# Bos taurus PDLIM7 PDZ and LIM domain protein 7 [Q3SX40]

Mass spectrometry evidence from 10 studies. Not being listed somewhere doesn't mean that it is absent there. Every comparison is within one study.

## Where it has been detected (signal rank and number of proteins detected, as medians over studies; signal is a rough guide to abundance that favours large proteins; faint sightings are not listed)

* longissimus thoracis muscle  rank 61 of 600 (1 study)
* skeletal muscle  rank 84 of 580 (2 studies, 77 to 92)
* MDBK cells  rank 540 of 3100 (1 study)
* MDBK cells (Bos taurus with Caprine alphaherpesvirus 1)  rank 620 of 3100 (1 study)
* granulosa cells  rank 890 of 4100 (1 study)
* corpus luteum  rank 1100 of 1700 (1 study)
* myoblasts  rank 2000 of 4800 (1 study)
* blastocyst  rank 1600 of 2300 (1 study)
* rumen epithelium  rank 1800 of 3000 (1 study)
* arcuate nucleus  rank 2300 of 4300 (1 study)

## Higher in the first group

* corpus luteum of German Fleckvieh dairy cows | estrous cycle day >18 vs day 13-17 (regression) | 2.7× (n=8)
* primary bovine myoblast lines derived from skeletal muscle and expanded in culture | conventional differentiation medium vs undifferentiated myoblasts in myoblast medium | 1.7× (n=2)